## Proximity partners of ARGLU1 in vehicle-treated human Flp-In T-REx 293 cells (BioID) (rows 1–175 of 526)

ARGLU1 is a nuclear coactivator of the glucocorticoid receptor that also binds splicing factors and RNA. Human ARGLU1 fused to the promiscuous biotin ligase BirA* was expressed from a tetracycline-inducible locus in HEK293-derived Flp-In T-REx cells given biotin and vehicle only. Streptavidin-captured proteins were compared with those from cells expressing BirA* alone.

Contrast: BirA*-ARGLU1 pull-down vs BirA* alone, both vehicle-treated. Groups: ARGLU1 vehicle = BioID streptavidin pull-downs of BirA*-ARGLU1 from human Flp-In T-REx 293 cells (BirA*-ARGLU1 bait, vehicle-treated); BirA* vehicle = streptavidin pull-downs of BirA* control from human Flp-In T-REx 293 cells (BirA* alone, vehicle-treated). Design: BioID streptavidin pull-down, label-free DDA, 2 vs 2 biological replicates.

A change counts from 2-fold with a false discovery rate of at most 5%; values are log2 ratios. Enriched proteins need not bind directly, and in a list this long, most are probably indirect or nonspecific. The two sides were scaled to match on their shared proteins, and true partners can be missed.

Of 1882 proteins compared, 526 were enriched.

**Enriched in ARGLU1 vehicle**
{"gene": "ZC3H18", "protein": "Zinc finger CCCH domain-containing protein 18", "log2_fold_change": "+10.4", "consistent_replicates": "2/2"}
{"gene": "SRSF10", "protein": "Serine/arginine-rich splicing factor 10", "log2_fold_change": "+10.3", "consistent_replicates": "2/2"}
{"gene": "MRPL1", "protein": "Large ribosomal subunit protein uL1m", "log2_fold_change": "+9.6", "consistent_replicates": "2/2"}
{"gene": "GADD45GIP1", "protein": "Large ribosomal subunit protein mL64", "log2_fold_change": "+9.1", "consistent_replicates": "2/2"}
{"gene": "MMTAG2", "protein": "Multiple myeloma tumor-associated protein 2", "log2_fold_change": "+9.0", "consistent_replicates": "2/2"}
{"gene": "N4BP1", "protein": "NEDD4-binding protein 1", "log2_fold_change": "+9.0", "consistent_replicates": "2/2"}
{"gene": "RECQL5", "protein": "ATP-dependent DNA helicase Q5", "log2_fold_change": "+8.8", "consistent_replicates": "2/2"}
{"gene": "CACTIN", "protein": "Splicing factor Cactin", "log2_fold_change": "+8.6", "consistent_replicates": "2/2"}
{"gene": "ESS2", "protein": "Splicing factor ESS-2 homolog", "log2_fold_change": "+8.3", "consistent_replicates": "2/2"}
{"gene": "SRRM1", "protein": "Serine/arginine repetitive matrix protein 1", "log2_fold_change": "+8.3", "consistent_replicates": "2/2"}
{"gene": "ALYREF", "protein": "THO complex subunit 4", "log2_fold_change": "+8.3", "consistent_replicates": "2/2"}
{"gene": "PPIL4", "protein": "Peptidyl-prolyl cis-trans isomerase-like 4", "log2_fold_change": "+7.9", "consistent_replicates": "2/2"}
{"gene": "DDX41", "protein": "Probable ATP-dependent RNA helicase DDX41", "log2_fold_change": "+7.8", "consistent_replicates": "2/2"}
{"gene": "KNOP1", "protein": "Lysine-rich nucleolar protein 1", "log2_fold_change": "+7.7", "consistent_replicates": "2/2"}
{"gene": "SENP6", "protein": "Sentrin-specific protease 6", "log2_fold_change": "+7.6", "consistent_replicates": "2/2"}
{"gene": "LEO1", "protein": "RNA polymerase-associated protein LEO1", "log2_fold_change": "+7.5", "consistent_replicates": "2/2"}
{"gene": "PPM1G", "protein": "Protein phosphatase 1G", "log2_fold_change": "+7.4", "consistent_replicates": "2/2"}
{"gene": "SAP18", "protein": "Histone deacetylase complex subunit SAP18", "log2_fold_change": "+7.4", "consistent_replicates": "2/2"}
{"gene": "AASDHPPT", "protein": "L-aminoadipate-semialdehyde dehydrogenase-phosphopantetheinyl transferase", "log2_fold_change": "+7.2", "consistent_replicates": "2/2"}
{"gene": "EIF2B4", "protein": "Translation initiation factor eIF2B subunit delta", "log2_fold_change": "+7.2", "consistent_replicates": "2/2"}
{"gene": "CWC15", "protein": "Spliceosome-associated protein CWC15 homolog", "log2_fold_change": "+7.2", "consistent_replicates": "2/2"}
{"gene": "MRPL39", "protein": "Large ribosomal subunit protein mL39", "log2_fold_change": "+7.1", "consistent_replicates": "2/2"}
{"gene": "MRPL50", "protein": "Large ribosomal subunit protein mL50", "log2_fold_change": "+7.1", "consistent_replicates": "2/2"}
{"gene": "CAAP1", "protein": "Caspase activity and apoptosis inhibitor 1", "log2_fold_change": "+7.0", "consistent_replicates": "2/2"}
{"gene": "SUB1", "protein": "Activated RNA polymerase II transcriptional coactivator p15", "log2_fold_change": "+6.9", "consistent_replicates": "2/2"}
{"gene": "KIF4A", "protein": "Chromosome-associated kinesin KIF4A", "log2_fold_change": "+6.8", "consistent_replicates": "2/2"}
{"gene": "MRPS31", "protein": "Small ribosomal subunit protein mS31", "log2_fold_change": "+6.7", "consistent_replicates": "2/2"}
{"gene": "E2F6", "protein": "Transcription factor E2F6", "log2_fold_change": "+6.6", "consistent_replicates": "2/2"}
{"gene": "AFF4", "protein": "AF4/FMR2 family member 4", "log2_fold_change": "+6.6", "consistent_replicates": "2/2"}
{"gene": "CCDC174", "protein": "Coiled-coil domain-containing protein 174", "log2_fold_change": "+6.6", "consistent_replicates": "2/2"}
{"gene": "KDM3A", "protein": "Lysine-specific demethylase 3A", "log2_fold_change": "+6.6", "consistent_replicates": "2/2"}
{"gene": "SRSF9", "protein": "Serine/arginine-rich splicing factor 9", "log2_fold_change": "+6.4", "consistent_replicates": "2/2"}
{"gene": "RSBN1", "protein": "Lysine-specific demethylase 9", "log2_fold_change": "+6.4", "consistent_replicates": "2/2"}
{"gene": "TOP2B", "protein": "DNA topoisomerase 2-beta", "log2_fold_change": "+6.4", "consistent_replicates": "2/2"}
{"gene": "NVL", "protein": "Nuclear valosin-containing protein-like", "log2_fold_change": "+6.4", "consistent_replicates": "2/2"}
{"gene": "DHX16", "protein": "Pre-mRNA-splicing factor ATP-dependent RNA helicase DHX16", "log2_fold_change": "+6.3", "consistent_replicates": "2/2"}
{"gene": "DHX8", "protein": "ATP-dependent RNA helicase DHX8", "log2_fold_change": "+6.3", "consistent_replicates": "2/2"}
{"gene": "SNW1", "protein": "SNW domain-containing protein 1", "log2_fold_change": "+6.2", "consistent_replicates": "2/2"}
{"gene": "SNRNP40", "protein": "U5 small nuclear ribonucleoprotein 40 kDa protein", "log2_fold_change": "+6.2", "consistent_replicates": "2/2"}
{"gene": "ELOA", "protein": "Elongin-A", "log2_fold_change": "+6.2", "consistent_replicates": "2/2"}
{"gene": "MRPL4", "protein": "Large ribosomal subunit protein uL4m", "log2_fold_change": "+6.2", "consistent_replicates": "2/2"}
{"gene": "MRPL41", "protein": "Large ribosomal subunit protein mL41", "log2_fold_change": "+6.1", "consistent_replicates": "2/2"}
{"gene": "MRPL15", "protein": "Large ribosomal subunit protein uL15m", "log2_fold_change": "+6.1", "consistent_replicates": "2/2"}
{"gene": "EME1", "protein": "Structure-specific endonuclease subunit EME1", "log2_fold_change": "+6.1", "consistent_replicates": "2/2"}
{"gene": "NSD2", "protein": "Histone-lysine N-methyltransferase NSD2", "log2_fold_change": "+6.0", "consistent_replicates": "2/2"}
{"gene": "NOP14", "protein": "Nucleolar protein 14", "log2_fold_change": "+6.0", "consistent_replicates": "2/2"}
{"gene": "CDK13", "protein": "Cyclin-dependent kinase 13", "log2_fold_change": "+5.9", "consistent_replicates": "2/2"}
{"gene": "MRPL13", "protein": "Large ribosomal subunit protein uL13m", "log2_fold_change": "+5.9", "consistent_replicates": "2/2"}
{"gene": "PTCD3", "protein": "Small ribosomal subunit protein mS39", "log2_fold_change": "+5.9", "consistent_replicates": "2/2"}
{"gene": "NOL8", "protein": "Nucleolar protein 8", "log2_fold_change": "+5.8", "consistent_replicates": "2/2"}
{"gene": "RBM19", "protein": "Probable RNA-binding protein 19", "log2_fold_change": "+5.8", "consistent_replicates": "2/2"}
{"gene": "LUC7L", "protein": "Putative RNA-binding protein Luc7-like 1", "log2_fold_change": "+5.7", "consistent_replicates": "2/2"}
{"gene": "WBP11", "protein": "WW domain-binding protein 11", "log2_fold_change": "+5.7", "consistent_replicates": "2/2"}
{"gene": "NOL11", "protein": "Nucleolar protein 11", "log2_fold_change": "+5.7", "consistent_replicates": "2/2"}
{"gene": "RBM33", "protein": "RNA-binding protein 33", "log2_fold_change": "+5.7", "consistent_replicates": "2/2"}
{"gene": "SUPT16H", "protein": "FACT complex subunit SPT16", "log2_fold_change": "+5.7", "consistent_replicates": "2/2"}
{"gene": "SFSWAP", "protein": "Splicing factor, suppressor of white-apricot homolog", "log2_fold_change": "+5.7", "consistent_replicates": "2/2"}
{"gene": "PNN", "protein": "Pinin", "log2_fold_change": "+5.7", "consistent_replicates": "2/2"}
{"gene": "MRPS30", "protein": "Large ribosomal subunit protein mL65", "log2_fold_change": "+5.7", "consistent_replicates": "2/2"}
{"gene": "COIL", "protein": "Coilin", "log2_fold_change": "+5.6", "consistent_replicates": "2/2"}
{"gene": "IK", "protein": "Protein Red", "log2_fold_change": "+5.6", "consistent_replicates": "2/2"}
{"gene": "MORC2", "protein": "ATPase MORC2", "log2_fold_change": "+5.5", "consistent_replicates": "2/2"}
{"gene": "ACIN1", "protein": "Apoptotic chromatin condensation inducer in the nucleus", "log2_fold_change": "+5.5", "consistent_replicates": "2/2"}
{"gene": "DHX38", "protein": "Pre-mRNA-splicing factor ATP-dependent RNA helicase PRP16", "log2_fold_change": "+5.5", "consistent_replicates": "2/2"}
{"gene": "PPIL3", "protein": "Peptidyl-prolyl cis-trans isomerase-like 3", "log2_fold_change": "+5.5", "consistent_replicates": "2/2"}
{"gene": "CDC73", "protein": "Parafibromin", "log2_fold_change": "+5.5", "consistent_replicates": "2/2"}
{"gene": "NOL4", "protein": "Nucleolar protein 4", "log2_fold_change": "+5.5", "consistent_replicates": "2/2"}
{"gene": "ESF1", "protein": "ESF1 homolog", "log2_fold_change": "+5.4", "consistent_replicates": "2/2"}
{"gene": "SRRT", "protein": "Serrate RNA effector molecule homolog", "log2_fold_change": "+5.3", "consistent_replicates": "2/2"}
{"gene": "RBM6", "protein": "RNA-binding protein 6", "log2_fold_change": "+5.3", "consistent_replicates": "2/2"}
{"gene": "RRP7A", "protein": "Ribosomal RNA-processing protein 7 homolog A", "log2_fold_change": "+5.3", "consistent_replicates": "2/2"}
{"gene": "PRPF38A", "protein": "Pre-mRNA-splicing factor 38A", "log2_fold_change": "+5.3", "consistent_replicates": "2/2"}
{"gene": "RSRC1", "protein": "Serine/Arginine-related protein 53", "log2_fold_change": "+5.2", "consistent_replicates": "2/2"}
{"gene": "UTP18", "protein": "U3 small nucleolar RNA-associated protein 18 homolog", "log2_fold_change": "+5.1", "consistent_replicates": "2/2"}
{"gene": "MRPL17", "protein": "Large ribosomal subunit protein bL17m", "log2_fold_change": "+5.0", "consistent_replicates": "2/2"}
{"gene": "GTF2F1", "protein": "General transcription factor IIF subunit 1", "log2_fold_change": "+5.0", "consistent_replicates": "2/2"}
{"gene": "POP1", "protein": "Ribonucleases P/MRP protein subunit POP1", "log2_fold_change": "+5.0", "consistent_replicates": "2/2"}
{"gene": "TAF2", "protein": "Transcription initiation factor TFIID subunit 2", "log2_fold_change": "+5.0", "consistent_replicates": "2/2"}
{"gene": "NOLC1", "protein": "Nucleolar and coiled-body phosphoprotein 1", "log2_fold_change": "+5.0", "consistent_replicates": "2/2"}
{"gene": "NOC4L", "protein": "Nucleolar complex protein 4 homolog", "log2_fold_change": "+4.9", "consistent_replicates": "2/2"}
{"gene": "TRA2B", "protein": "Transformer-2 protein homolog beta", "log2_fold_change": "+4.9", "consistent_replicates": "2/2"}
{"gene": "RBM25", "protein": "RNA-binding protein 25", "log2_fold_change": "+4.9", "consistent_replicates": "2/2"}
{"gene": "BCLAF1", "protein": "Bcl-2-associated transcription factor 1", "log2_fold_change": "+4.9", "consistent_replicates": "2/2"}
{"gene": "SDAD1", "protein": "Protein SDA1 homolog", "log2_fold_change": "+4.9", "consistent_replicates": "2/2"}
{"gene": "CENPC", "protein": "Centromere protein C", "log2_fold_change": "+4.9", "consistent_replicates": "2/2"}
{"gene": "TSR1", "protein": "Pre-rRNA-processing protein TSR1 homolog", "log2_fold_change": "+4.8", "consistent_replicates": "2/2"}
{"gene": "LSM4", "protein": "U6 snRNA-associated Sm-like protein LSm4", "log2_fold_change": "+4.8", "consistent_replicates": "2/2"}

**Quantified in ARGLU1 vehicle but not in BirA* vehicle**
{"gene": "ARGLU1", "description": "Arginine and glutamate-rich protein 1", "replicates_detected": "2/2"}
{"gene": "HMGB1", "description": "High mobility group protein B1", "replicates_detected": "2/2"}
{"gene": "MRPL43", "description": "Large ribosomal subunit protein mL43", "replicates_detected": "2/2"}
{"gene": "MRPL27", "description": "Large ribosomal subunit protein bL27m", "replicates_detected": "2/2"}
{"gene": "DNAJC8", "description": "DnaJ homolog subfamily C member 8", "replicates_detected": "2/2"}
{"gene": "SURF6", "description": "Surfeit locus protein 6", "replicates_detected": "2/2"}
{"gene": "ZRANB2", "description": "Zinc finger Ran-binding domain-containing protein 2", "replicates_detected": "2/2"}
{"gene": "NKAP", "description": "NF-kappa-B-activating protein", "replicates_detected": "2/2"}
{"gene": "HMGB3", "description": "High mobility group protein B3", "replicates_detected": "2/2"}
{"gene": "PPIG", "description": "Peptidyl-prolyl cis-trans isomerase G", "replicates_detected": "2/2"}
{"gene": "PPIL1", "description": "Peptidyl-prolyl cis-trans isomerase-like 1", "replicates_detected": "2/2"}
{"gene": "NCBP2", "description": "Nuclear cap-binding protein subunit 2", "replicates_detected": "2/2"}
{"gene": "SAFB", "description": "Scaffold attachment factor B1", "replicates_detected": "2/2"}
{"gene": "MRPL51", "description": "Large ribosomal subunit protein mL51", "replicates_detected": "2/2"}
{"gene": "NOP10", "description": "H/ACA ribonucleoprotein complex subunit 3", "replicates_detected": "2/2"}
{"gene": "CWC22", "description": "Pre-mRNA-splicing factor CWC22 homolog", "replicates_detected": "2/2"}
{"gene": "YTHDC1", "description": "YTH domain-containing protein 1", "replicates_detected": "2/2"}
{"gene": "CIR1", "description": "Corepressor interacting with RBPJ 1", "replicates_detected": "2/2"}
{"gene": "MRPL22", "description": "Large ribosomal subunit protein uL22m", "replicates_detected": "2/2"}
{"gene": "CLASRP", "description": "CLK4-associating serine/arginine rich protein", "replicates_detected": "2/2"}
{"gene": "RALY", "description": "RNA-binding protein Raly", "replicates_detected": "2/2"}
{"gene": "CWC25", "description": "Pre-mRNA-splicing factor CWC25 homolog", "replicates_detected": "2/2"}
{"gene": "BRD2", "description": "Bromodomain-containing protein 2", "replicates_detected": "2/2"}
{"gene": "FSAF1", "description": "40S small subunit processome assembly factor 1", "replicates_detected": "2/2"}
{"gene": "TTC14", "description": "Tetratricopeptide repeat protein 14", "replicates_detected": "2/2"}
{"gene": "ALKBH5", "description": "RNA demethylase ALKBH5", "replicates_detected": "2/2"}
{"gene": "NCBP3", "description": "Nuclear cap-binding protein subunit 3", "replicates_detected": "2/2"}
{"gene": "RBM34", "description": "RNA-binding protein 34", "replicates_detected": "2/2"}
{"gene": "FAM133B/FAM133A", "description": "Protein FAM133B", "replicates_detected": "2/2"}
{"gene": "MRPL34", "description": "Large ribosomal subunit protein bL34m", "replicates_detected": "2/2"}
{"gene": "CHD1", "description": "Chromodomain-helicase-DNA-binding protein 1", "replicates_detected": "2/2"}
{"gene": "HEXIM1", "description": "Protein HEXIM1", "replicates_detected": "2/2"}
{"gene": "NKAPD1", "description": "Uncharacterized protein NKAPD1", "replicates_detected": "2/2"}
{"gene": "CMSS1", "description": "Protein CMSS1", "replicates_detected": "2/2"}
{"gene": "NCOA5", "description": "Nuclear receptor coactivator 5", "replicates_detected": "2/2"}
{"gene": "MLLT1", "description": "Protein ENL", "replicates_detected": "2/2"}
{"gene": "MRPL48", "description": "Large ribosomal subunit protein mL48", "replicates_detected": "2/2"}
{"gene": "PRP4K", "description": "Serine/threonine-protein kinase PRP4 homolog", "replicates_detected": "2/2"}
{"gene": "RSBN1L", "description": "Lysine-specific demethylase RSBN1L", "replicates_detected": "2/2"}
{"gene": "POLR1E", "description": "DNA-directed RNA polymerase I subunit RPA49", "replicates_detected": "2/2"}
{"gene": "KIN", "description": "DNA/RNA-binding protein KIN17", "replicates_detected": "2/2"}
{"gene": "THOC7", "description": "THO complex subunit 7", "replicates_detected": "2/2"}
{"gene": "RP9", "description": "Retinitis pigmentosa 9 protein", "replicates_detected": "2/2"}
{"gene": "RBM5", "description": "RNA-binding protein 5", "replicates_detected": "2/2"}
{"gene": "MLLT3", "description": "Protein AF-9", "replicates_detected": "2/2"}
{"gene": "PRCC", "description": "Proline-rich protein PRCC", "replicates_detected": "2/2"}
{"gene": "CCNQ", "description": "Cyclin-Q", "replicates_detected": "2/2"}
{"gene": "SYF2", "description": "Pre-mRNA-splicing factor SYF2", "replicates_detected": "2/2"}
{"gene": "WAC", "description": "WW domain-containing adapter protein with coiled-coil", "replicates_detected": "2/2"}
{"gene": "CDCA5", "description": "Sororin", "replicates_detected": "2/2"}
{"gene": "KAT7", "description": "Histone acetyltransferase KAT7", "replicates_detected": "2/2"}
{"gene": "YJU2", "description": "Splicing factor YJU2", "replicates_detected": "2/2"}
{"gene": "UTP11", "description": "Probable U3 small nucleolar RNA-associated protein 11", "replicates_detected": "2/2"}
{"gene": "POLR1D", "description": "DNA-directed RNA polymerases I and III subunit RPAC2", "replicates_detected": "2/2"}
{"gene": "CCNL1", "description": "Cyclin-L1", "replicates_detected": "2/2"}
{"gene": "RRP1", "description": "Ribosomal RNA processing protein 1 homolog A", "replicates_detected": "2/2"}
{"gene": "JMJD6", "description": "Bifunctional arginine demethylase and lysyl-hydroxylase JMJD6", "replicates_detected": "2/2"}
{"gene": "PABIR2", "description": "PABIR family member 2", "replicates_detected": "2/2"}
{"gene": "POLR1G", "description": "DNA-directed RNA polymerase I subunit RPA34", "replicates_detected": "2/2"}
{"gene": "HIRIP3", "description": "HIRA-interacting protein 3", "replicates_detected": "2/2"}
{"gene": "PPWD1", "description": "Peptidylprolyl isomerase domain and WD repeat-containing protein 1", "replicates_detected": "2/2"}
{"gene": "SCAF11", "description": "Protein SCAF11", "replicates_detected": "2/2"}
{"gene": "SUPT6H", "description": "Transcription elongation factor SPT6", "replicates_detected": "2/2"}
{"gene": "SMU1", "description": "WD40 repeat-containing protein SMU1", "replicates_detected": "2/2"}
{"gene": "IWS1", "description": "Protein IWS1 homolog", "replicates_detected": "2/2"}
{"gene": "RBM15B", "description": "Putative RNA-binding protein 15B", "replicates_detected": "2/2"}
{"gene": "PRPF18", "description": "Pre-mRNA-splicing factor 18", "replicates_detected": "2/2"}
{"gene": "UTP3", "description": "Something about silencing protein 10", "replicates_detected": "2/2"}
{"gene": "HOXA10", "description": "Homeobox protein Hox-A10", "replicates_detected": "2/2"}
{"gene": "HOXA5/HOXC5/HOXA7/…", "description": "Homeobox protein Hox-A5", "replicates_detected": "2/2"}
{"gene": "CUSTOS", "description": "Protein CUSTOS", "replicates_detected": "2/2"}
{"gene": "RBPJ/RBPJL", "description": "Recombining binding protein suppressor of hairless", "replicates_detected": "2/2"}
{"gene": "YY2", "description": "Transcription factor YY2", "replicates_detected": "2/2"}
{"gene": "HMCES", "description": "Abasic site processing protein HMCES", "replicates_detected": "2/2"}
{"gene": "RNASEH2B", "description": "Ribonuclease H2 subunit B", "replicates_detected": "2/2"}
{"gene": "ZC3H13", "description": "Zinc finger CCCH domain-containing protein 13", "replicates_detected": "2/2"}
{"gene": "THYN1", "description": "Thymocyte nuclear protein 1", "replicates_detected": "2/2"}
{"gene": "TLK2", "description": "Serine/threonine-protein kinase tousled-like 2", "replicates_detected": "2/2"}
{"gene": "GTF2B", "description": "Transcription initiation factor IIB", "replicates_detected": "2/2"}
{"gene": "NUSAP1", "description": "Nucleolar and spindle-associated protein 1", "replicates_detected": "2/2"}
{"gene": "NKX2-5", "description": "Homeobox protein Nkx-2.5", "replicates_detected": "2/2"}
{"gene": "PNKP", "description": "Bifunctional polynucleotide phosphatase/kinase", "replicates_detected": "2/2"}
{"gene": "RBMX2", "description": "RNA-binding motif protein, X-linked 2", "replicates_detected": "2/2"}
{"gene": "CCDC97", "description": "Coiled-coil domain-containing protein 97", "replicates_detected": "2/2"}
{"gene": "CXXC1", "description": "CXXC-type zinc finger protein 1", "replicates_detected": "2/2"}
{"gene": "ISG20L2", "description": "Interferon-stimulated 20 kDa exonuclease-like 2", "replicates_detected": "2/2"}
{"gene": "PITX1", "description": "Pituitary homeobox 1", "replicates_detected": "2/2"}
{"gene": "GPATCH11", "description": "G patch domain-containing protein 11", "replicates_detected": "2/2"}

Spliceosome components are prominent in the enriched set, including SRSF10, CACTIN, ESS2, CWC15, PPIL1, PPIL4, YJU2 and SRRM1, consistent with ARGLU1's arginine-rich region contacting the splicing machinery. Several mitochondrial ribosomal proteins (MRPL1, MRPL39, MRPL50, MRPS31) are also enriched, which is unexpected for a nuclear bait.